Guanine nucleotide-binding protein subunit beta-2 (Gbeta76C) in Drosophila melanogaster [P29829]

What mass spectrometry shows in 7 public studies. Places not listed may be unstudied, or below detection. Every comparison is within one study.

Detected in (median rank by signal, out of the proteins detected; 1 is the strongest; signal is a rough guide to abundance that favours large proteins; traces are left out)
- head  #68 of 4600 (4 studies, 30 to 100)
- whole body  #690 of 2500 (2 studies, 300 to 1100)

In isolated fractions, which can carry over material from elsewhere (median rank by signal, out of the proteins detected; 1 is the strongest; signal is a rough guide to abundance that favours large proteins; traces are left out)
- brain, mitochondria  #120 of 2000 (1 study)